Caenorhabditis elegans mnp-1 – Matrix non-peptidase homolog 1 [P46557]

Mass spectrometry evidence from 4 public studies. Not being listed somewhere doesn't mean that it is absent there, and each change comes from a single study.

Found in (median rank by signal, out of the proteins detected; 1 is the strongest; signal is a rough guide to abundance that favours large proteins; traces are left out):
* young adult — no. 2600 of 4900 (1 study)
* whole organism — no. 3500 of 5300 (1 study)
* whole animal — no. 4100 of 6000 (1 study)

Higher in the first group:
* day 6 vs day 0, wild type — insoluble protein aggregates from Caenorhabditis elegans — 1.6-fold (n=3)
* ufd-3 mutant vs wild type — whole Caenorhabditis elegans worms — 2.8-fold (n=3)